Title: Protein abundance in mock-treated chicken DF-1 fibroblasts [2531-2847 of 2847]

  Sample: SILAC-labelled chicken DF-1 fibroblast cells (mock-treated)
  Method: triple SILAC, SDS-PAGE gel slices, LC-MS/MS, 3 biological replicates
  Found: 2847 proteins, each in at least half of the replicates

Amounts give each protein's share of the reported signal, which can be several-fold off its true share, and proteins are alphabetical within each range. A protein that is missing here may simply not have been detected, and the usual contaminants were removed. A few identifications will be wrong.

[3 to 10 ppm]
  DCK Deoxycytidine kinase
  HRAS GTPase HRas
  MPP1 55 kDa erythrocyte membrane protein
  NP_001090997.1 guanine nucleotide-binding protein G(I)/G(S)/G(O) subunit gamma-2
  NP_001186416.2 tumor necrosis factor receptor superfamily member 6 precursor
  NP_001277130.1 protein CASP
  NP_001305952.2 guanine nucleotide-exchange factor SEC12
  NP_999839.3 protocadherin gamma-C3 precursor
  XP_015134623.2 conserved oligomeric Golgi complex subunit 4 isoform X1
  XP_015137220.1 kinesin-like protein KIF15
  XP_015140029.2 glutamyl-tRNA(Gln) amidotransferase subunit A, mitochondrial isoform X2
  XP_015142776.1 poly(A) polymerase alpha isoform X5
  XP_024998275.2 fructose-2,6-bisphosphatase TIGAR isoform X3
  XP_025007629.1 sorbin and SH3 domain-containing protein 1 isoform X38
  XP_025009069.1 splicing factor 45 isoform X4
  XP_025010633.1 kinesin-like protein KIF3A isoform X2
  XP_025011295.1 39S ribosomal protein L40, mitochondrial isoform X1
  XP_040504451.1 corrinoid adenosyltransferase isoform X1
  XP_040513239.1 medium-chain specific acyl-CoA dehydrogenase, mitochondrial isoform X1, partial
  XP_040556074.2 serine/threonine-protein kinase PAK 3 isoform X2
  XP_040558376.1 leucine-rich repeat protein SHOC-2 isoform X1
  XP_046761990.1 serine/arginine repetitive matrix protein 2
  XP_414344.5 DCC-interacting protein 13-alpha
  XP_416342.2 protein mono-ADP-ribosyltransferase PARP12
  XP_420824.2 nucleolar protein 14

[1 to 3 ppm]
  AKTIP AKT-interacting protein
  ALDOB Fructose-bisphosphate aldolase B
  APOOL MICOS complex subunit MIC27
  BTF3L4 Transcription factor BTF3 homolog 4
  CDK9 Cyclin-dependent kinase 9
  CHAF1B Chromatin assembly factor 1 subunit B
  CHEK1 Serine/threonine-protein kinase Chk1
  CIP2A Protein CIP2A homolog
  DNAJB6 DnaJ homolog subfamily B member 6
  DPH2 2-(3-amino-3-carboxypropyl)histidine synthase subunit 2
  DSTYK Dual serine/threonine and tyrosine protein kinase
  DYM Dymeclin
  FANCI Fanconi anemia group I protein
  GOLGA7 Golgin subfamily A member 7
  JUND Transcription factor JunD
  NDE1 Nuclear distribution protein nudE homolog 1
  NOC4L Nucleolar complex protein 4 homolog
  NP_001005821.1 small ribosomal subunit protein uS11m
  NP_001006342.2 myeloid-derived growth factor precursor
  NP_001006433.1 cleavage stimulation factor subunit 2
  NP_001006584.2 dihydrofolate reductase
  NP_001008465.1 COMM domain-containing protein 5
  NP_001012607.1 exocyst complex component 5
  NP_001020611.1 charged multivesicular body protein 1a
  NP_001025753.1 pre-mRNA-splicing factor ATP-dependent RNA helicase PRP16
  NP_001025782.2 THO complex subunit 3
  NP_001025787.2 probable tRNA(His) guanylyltransferase
  NP_001025972.3 renin receptor precursor
  NP_001026015.2 protein AAR2 homolog
  NP_001026230.3 N-acylneuraminate-9-phosphatase
  NP_001026373.2 protein FAM177A1
  NP_001026381.2 transcriptional repressor protein YY1
  NP_001026505.2 ribosomal RNA processing protein 1 homolog B
  NP_001026677.2 solute carrier family 25 member 32
  NP_001026775.2 S-methyl-5-thioadenosine phosphorylase
  NP_001029999.1 5-AMP-activated protein kinase subunit gamma-1
  NP_001034395.3 mitochondrial protein C2orf69 homolog precursor
  NP_001034421.2 18S rRNA (guanine-N(7))-methyltransferase
  NP_001073202.2 syntaxin-binding protein 3
  NP_001152897.1 mediator of RNA polymerase II transcription subunit 6
  NP_001185646.1 hydroxymethylglutaryl-CoA lyase, mitochondrial isoform 4
  NP_001186314.1 large ribosomal subunit protein uL23m
  NP_001186422.1 NAD-dependent protein deacetylase sirtuin-3, mitochondrial
  NP_001238962.2 neurogenic locus notch homolog protein 2 precursor
  NP_001264085.1 RNA polymerase I-specific transcription initiation factor RRN3
  NP_001264383.1 ral GTPase-activating protein subunit alpha-1 isoform 5
  NP_001264469.1 axin interactor, dorsalization-associated protein
  NP_001264493.2 conserved oligomeric Golgi complex subunit 7
  NP_001264769.1 small ribosomal subunit protein mS25
  NP_001264811.2 phosphatidylglycerophosphatase and protein-tyrosine phosphatase 1
  NP_001264844.1 ELMO domain-containing protein 2
  NP_001264852.1 ras-related protein Rab-28
  NP_001264971.1 large ribosomal subunit protein bL20m
  NP_001265046.1 RAD50-interacting protein 1
  NP_001269225.1 protein KTI12 homolog
  NP_001305343.1 lysophospholipase D GDPD1
  NP_001336987.2 interferon induced transmembrane protein 2
  NP_001376375.1 COMM domain-containing protein 3
  NP_001376386.1 proton-coupled zinc antiporter SLC30A1
  NP_001376438.2 RNA helicase aquarius
  NP_001382868.1 oxidoreductase NAD-binding domain-containing protein 1
  NP_001383851.1 poly(A)-specific ribonuclease PARN isoform 5
  NP_001384134.1 serine/threonine-protein kinase D1 isoform 4
  NP_001384161.1 serine/threonine-protein phosphatase 2A 56 kDa regulatory subunit gamma isoform isoform 2
  NP_001384221.1 Major histocompatibility complex class I antigen BF2 isoform 2 precursor
  NP_001385108.1 A-kinase anchor protein 8-like
  NT5C3A Cytosolic 5'-nucleotidase 3A
  ORMDL2 ORM1-like protein 2
  PM20D1 N-fatty-acyl-amino acid synthase/hydrolase PM20D1
  RAB33B Ras-related protein Rab-33B
  RFTN1 Raftlin
  RP2 Protein XRP2
  RPS6KA5 Ribosomal protein S6 kinase alpha-5
  SBNO1 Protein strawberry notch homolog 1
  SMYD5 Protein-lysine N-trimethyltransferase SMYD5
  SPRYD7 SPRY domain-containing protein 7
  TRMT11 tRNA (guanine(10)-N(2))-methyltransferase TRMT11
  TWNK Twinkle mtDNA helicase
  XP_001232140.1 39S ribosomal protein L27, mitochondrial
  XP_001233592.3 28S ribosomal protein S15, mitochondrial
  XP_001234861.3 sideroflexin-4
  XP_003640487.1 adaptin ear-binding coat-associated protein 1
  XP_003641061.1 NADH dehydrogenase [ubiquinone] 1 alpha subcomplex assembly factor 4 isoform X1
  XP_003642559.1 ubiquitin conjugation factor E4 B isoform X5
  XP_003643150.1 geranylgeranyl transferase type-1 subunit beta
  XP_004935739.1 costars family protein ABRACL isoform X1
  XP_004935863.1 zinc finger protein 512 isoform X4
  XP_004938591.1 cullin-4A isoform X2
  XP_004942547.1 leucine-rich repeat flightless-interacting protein 1 isoform X24
  XP_004945072.2 DNA repair protein RAD50 isoform X1
  XP_004947874.1 alpha-taxilin isoform X2
  XP_015129286.2 ribosome biogenesis protein NOP53 isoform X1
  XP_015130889.1 RNA-binding protein Musashi homolog 1 isoform X1
  XP_015130895.1 dynein light chain 1, cytoplasmic
  XP_015130924.1 phosphatidylserine decarboxylase proenzyme, mitochondrial isoform X4
  XP_015131113.1 scavenger receptor class B member 1 isoform X4
  XP_015132028.2 histone deacetylase complex subunit SAP30
  XP_015132108.2 RNA-binding protein with multiple splicing
  XP_015133438.2 structural maintenance of chromosomes flexible hinge domain-containing protein 1 isoform X2
  XP_015135338.1 actin-related protein 2/3 complex subunit 5-like protein isoform X1
  XP_015139866.2 dihydroxyacetone phosphate acyltransferase isoform X2
  XP_015140431.3 UMP-CMP kinase 2, mitochondrial
  XP_015142172.2 cytosolic 5-nucleotidase 1A
  XP_015142563.1 synaptosomal-associated protein 23 isoform X1
  XP_015144282.3 exosome complex component CSL4
  XP_015147955.1 BTB/POZ domain-containing protein KCTD15 isoform X4
  XP_015148387.3 guanylate-binding protein 4 isoform X1
  XP_015148550.1 ras-related protein Rab-43 isoform X1
  XP_015150648.1 exocyst complex component 7 isoform X12
  XP_015152134.1 opioid growth factor receptor isoform X2
  XP_015152275.3 protein SOGA1 isoform X2
  XP_015152379.1 exosome component 10 isoform X1
  XP_015152579.1 leucine-rich repeat-containing protein 47
  XP_015152615.1 beta-1,3-galactosyltransferase 6
  XP_015152926.3 docking protein 2 isoform X2
  XP_015153271.4 nucleolar GTP-binding protein 2
  XP_015153688.2 NLR family member X1 isoform X1
  XP_015153994.2 FAD synthase isoform X2
  XP_015154409.1 retinoblastoma-binding protein 5 isoform X4
  XP_015155703.1 RNA polymerase II-associated factor 1 homolog
  XP_015155798.1 sulfite oxidase isoform X1
  XP_024999232.1 ubiquitin-conjugating enzyme E2 Q1
  XP_024999866.3 dephospho-CoA kinase domain-containing protein isoform X3
  XP_025002423.1 UDP-glucuronic acid decarboxylase 1 isoform X3
  XP_025003444.1 dual specificity protein phosphatase 22
  XP_025004819.2 ADP-ribosylation factor GTPase-activating protein 3 isoform X3
  XP_025005957.2 pre-mRNA 3-end-processing factor FIP1 isoform X4
  XP_025007415.2 vesicle transport through interaction with t-SNAREs homolog 1A isoform X6
  XP_025008862.1 diphthine methyl ester synthase isoform X2
  XP_025011137.1 VPS35 endosomal protein-sorting factor-like isoform X5
  XP_040504146.1 caspase recruitment domain-containing protein 8 isoform X2
  XP_040504522.1 kinesin-like protein KIFC1 isoform X1
  XP_040506280.1 huntingtin-interacting protein 1 isoform X6
  XP_040508510.1 chromatin target of PRMT1 protein isoform X4
  XP_040509139.1 junction plakoglobin isoform X1
  XP_040509712.1 required for excision 1-B domain-containing protein
  XP_040509858.1 A-kinase anchor protein 8 isoform X6
  XP_040509890.1 epoxide hydrolase 3-like isoform X1
  XP_040509974.1 START domain-containing protein 10
  XP_040510931.1 matrix metalloproteinase-14-like isoform X1
  XP_040511599.1 methyl-CpG-binding domain protein 2-like
  XP_040511850.1 uncharacterized protein LOC768709
  XP_040512474.1 nipped-B-like protein isoform X5
  XP_040512889.1 DNA polymerase alpha subunit B isoform X2
  XP_040519245.1 mesoderm-specific transcript homolog protein isoform X2
  XP_040551484.1 NAC-alpha domain-containing protein 1 isoform X6
  XP_040551681.1 la-related protein 4B isoform X8
  XP_040552083.1 vacuolar protein sorting-associated protein 28 homolog isoform X1
  XP_040552283.1 probable 2-ketogluconate reductase
  XP_040552317.1 E3 ubiquitin-protein ligase UBR5 isoform X12
  XP_040553338.1 centrosomal protein of 170 kDa isoform X11
  XP_040553788.2 serine/threonine-protein phosphatase 2A 56 kDa regulatory subunit alpha isoform isoform X2
  XP_040554130.1 ribokinase isoform X2
  XP_040554954.1 replication factor C subunit 1 isoform X4
  XP_040555059.1 N-acetylgalactosaminyltransferase 7 isoform X2
  XP_040555963.1 mediator of RNA polymerase II transcription subunit 12 isoform X4
  XP_040558098.1 HEAT repeat-containing protein 5A isoform X3
  XP_040561602.1 DISP complex protein LRCH3 isoform X1
  XP_040562346.1 RNA polymerase-associated protein LEO1 isoform X1
  XP_040562577.1 COMM domain-containing protein 6 isoform X3
  XP_040562658.1 gamma-tubulin complex component 4 isoform X3
  XP_040562696.1 spermatogenesis-associated protein 5-like protein 1
  XP_040563209.1 piezo-type mechanosensitive ion channel component 1 isoform X4
  XP_046754393.1 fibronectin type III domain-containing protein 3B isoform X1
  XP_046754494.1 UBX domain-containing protein 7 isoform X3
  XP_046756355.1 RUN and FYVE domain-containing protein 1 isoform X3
  XP_046757039.1 armadillo repeat protein deleted in velo-cardio-facial syndrome isoform X13
  XP_046758997.1 calcium uptake protein 2, mitochondrial isoform X2
  XP_046759919.1 ceramide synthase 2
  XP_046760411.1 sorting nexin-11 isoform X4
  XP_046760544.1 unconventional myosin-IXb isoform X7
  XP_046760930.1 rac GTPase-activating protein 1 isoform X1
  XP_046761361.1 dnaJ homolog subfamily A member 1 isoform X1
  XP_046761423.1 N-alpha-acetyltransferase 35, NatC auxiliary subunit isoform X1
  XP_046782472.1 inactive ubiquitin thioesterase OTULINL isoform X3
  XP_046789634.1 thymidylate synthase
  XP_046794140.1 upstream-binding protein 1 isoform X5
  XP_046794380.1 ubiquitin-conjugating enzyme E2 J1 isoform X1
  XP_046794996.1 required for meiotic nuclear division protein 1 homolog isoform X4
  XP_046796294.1 arfaptin-1 isoform X8
  XP_046796458.1 transcriptional regulator ATRX isoform X5
  XP_046796754.1 ADP-ribosylation factor-like protein 9 isoform X2
  XP_046797006.1 MAP7 domain-containing protein 3 isoform X22
  XP_046797098.1 myotubularin-related protein 1 isoform X13
  XP_046797099.1 myotubularin isoform X5
  XP_046797646.1 calcium-binding protein 39-like isoform X3
  XP_046797850.1 exostosin-2 isoform X1
  XP_046798617.1 complex I intermediate-associated protein 30, mitochondrial isoform X2
  XP_046800457.1 epidermal growth factor receptor substrate 15 isoform X2
  XP_046800544.1 thioredoxin domain-containing protein 12 isoform X1
  XP_046800902.1 glycogen debranching enzyme isoform X2
  XP_414150.1 cytosolic iron-sulfur assembly component 2B
  XP_414494.6 nudC domain-containing protein 2
  XP_414602.5 TBC1 domain family member 9B isoform X2
  XP_414955.4 uncharacterized protein C7orf26 homolog
  XP_415067.5 protein phosphatase 1F isoform X2
  XP_415080.3 tRNA (uracil-5-)-methyltransferase homolog A
  XP_415153.2 vacuolar protein sorting-associated protein 33A
  XP_415873.2 spindle and kinetochore-associated protein 2
  XP_416423.3 vesicle transport protein GOT1B
  XP_416633.4 palmitoyl-protein thioesterase ABHD10, mitochondrial isoform X2
  XP_416894.3 MIT domain-containing protein 1 isoform X1
  XP_417582.1 ubiquitin-conjugating enzyme E2 J2
  XP_418311.3 AN1-type zinc finger protein 1
  XP_418645.5 GTP-binding protein 10 isoform X2
  XP_418678.2 GATOR complex protein MIOS
  XP_418830.2 mammalian ependymin-related protein 1 isoform X1
  XP_418963.1 ribonuclease P protein subunit p40
  XP_419486.3 cap-specific mRNA (nucleoside-2-O-)-methyltransferase 1
  XP_419554.4 ERO1-like protein beta isoform X1
  XP_420816.2 probable tRNA (uracil-O(2)-)-methyltransferase
  XP_421155.5 transmembrane protein 87A isoform X2
  XP_421476.2 glucosamine 6-phosphate N-acetyltransferase
  XP_421501.2 mitochondrial import inner membrane translocase subunit Tim23
  XP_422293.5 ER degradation-enhancing alpha-mannosidase-like protein 3 isoform X2
  XP_422434.2 target of EGR1 protein 1
  XP_424458.4 signal peptidase complex catalytic subunit SEC11C
  XP_424479.3 methyltransferase-like protein 7A
  XP_425731.2 dnaJ homolog subfamily C member 11
  XP_426660.2 cyclin-dependent kinase 4 inhibitor C isoform X2

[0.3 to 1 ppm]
  ANAPC5 Anaphase-promoting complex subunit 5
  ANKRD52 Serine/threonine-protein phosphatase 6 regulatory ankyrin repeat subunit C
  CALB2 Calretinin
  CASP7 Caspase-7
  GID8 Glucose-induced degradation protein 8 homolog
  HMCES Abasic site processing protein HMCES
  INTS10 Integrator complex subunit 10
  IRF3 Interferon regulatory factor 3
  MED24 Mediator of RNA polymerase II transcription subunit 24
  MIS12 Protein MIS12 homolog
  MTFR1 Mitochondrial fission regulator 1
  NCALD Neurocalcin-delta
  NCDN Neurochondrin
  NP_001006297.2 replication termination factor 2 isoform 1
  NP_001026423.2 RNA-binding protein 45
  NP_001107231.1 mitochondrial intermembrane space import and assembly protein 40
  NP_001186634.1 protein PALS1
  NP_001243877.1 microfibrillar-associated protein 1
  NP_001264362.1 transcription and mRNA export factor ENY2
  NP_001305332.2 CD2-associated protein
  NP_001376328.2 protein DOP1B
  NP_001376453.1 tether containing UBX domain for GLUT4
  NP_001384178.1 rho-related GTP-binding protein RhoJ isoform 3
  P26697 Glutathione S-transferase 3
  TMEM41B Transmembrane protein 41B
  XP_001231937.3 mitochondrial RNA pseudouridine synthase RPUSD4 isoform X1
  XP_001234099.4 TELO2-interacting protein 1 homolog
  XP_004943272.2 torsin-1A-interacting protein 2 isoform X1
  XP_004947633.3 TELO2-interacting protein 2
  XP_015134588.2 mitotic-spindle organizing protein 2B
  XP_015137691.1 RAB11-binding protein RELCH isoform X3
  XP_015139032.1 glycine N-methyltransferase
  XP_015148806.2 NADH dehydrogenase [ubiquinone] 1 alpha subcomplex assembly factor 3 isoform X1
  XP_015149188.3 grpE protein homolog 2, mitochondrial
  XP_015151280.2 probable ATP-dependent RNA helicase DDX52 isoform X1
  XP_015151960.1 sulfiredoxin-1
  XP_015152165.2 NFX1-type zinc finger-containing protein 1 isoform X1
  XP_015153661.1 ubiquitin-associated and SH3 domain-containing protein B
  XP_015155839.2 single-strand selective monofunctional uracil DNA glycosylase
  XP_015158204.2 glutaminyl-peptide cyclotransferase-like protein isoform X2
  XP_025006725.2 zinc finger CCCH-type antiviral protein 1 isoform X9
  XP_025006859.1 kinesin light chain 1 isoform X15
  XP_040502910.1 PAX3- and PAX7-binding protein 1 isoform X2
  XP_040505763.1 regulatory-associated protein of mTOR isoform X6
  XP_040554720.1 rho-related GTP-binding protein RhoG-like isoform X2
  XP_040556810.1 serine/threonine-protein phosphatase 6 regulatory subunit 3 isoform X7
  XP_040559370.1 pre-mRNA-splicing factor CWC22 homolog isoform X1
  XP_040560655.1 metastasis-associated protein MTA1 isoform X5
  XP_040562354.1 A-kinase anchor protein 13 isoform X15
  XP_046755597.1 DNA replication complex GINS protein PSF2 isoform X2
  XP_046756155.1 5-nucleotidase domain-containing protein 2 isoform X3
  XP_046758223.1 MIF4G domain-containing protein
  XP_046782589.1 protein transport protein Sec61 subunit gamma isoform X2
  XP_046794358.1 calcineurin subunit B type 1 isoform X1
  XP_046796492.1 probable global transcription activator SNF2L1 isoform X3
  XP_046796670.1 motile sperm domain-containing protein 2 isoform X1
  XP_046797705.1 diphthine--ammonia ligase isoform X4
  XP_416398.4 ubl carboxyl-terminal hydrolase 18 isoform X2
  XP_417433.2 ADP-ribosylation factor-related protein 1
  XP_417757.2 yrdC domain-containing protein, mitochondrial isoform X2
  XP_419327.4 39S ribosomal protein L2, mitochondrial
  XP_422188.4 calmodulin-regulated spectrin-associated protein 2 isoform X4
  XP_425487.4 5-nucleotidase domain-containing protein 3

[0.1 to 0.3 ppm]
  HSD11B1L Hydroxysteroid 11-beta-dehydrogenase 1-like protein
  NP_001289021.1 small nuclear ribonucleoprotein G
  XP_001232920.3 U3 small nucleolar RNA-associated protein 4 homolog isoform X1
  XP_015135050.1 mitochondrial mRNA pseudouridine synthase TRUB2
  XP_025010964.2 BRCA1-associated ATM activator 1 isoform X3
  XP_046760354.1 serine/threonine-protein kinase tousled-like 2 isoform X10

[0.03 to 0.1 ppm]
  XP_015132092.3 probable E3 ubiquitin-protein ligase HERC3 isoform X2
  XP_015149334.2 regulator of G-protein signaling 14
  XP_046794184.1 oxysterol-binding protein-related protein 1 isoform X8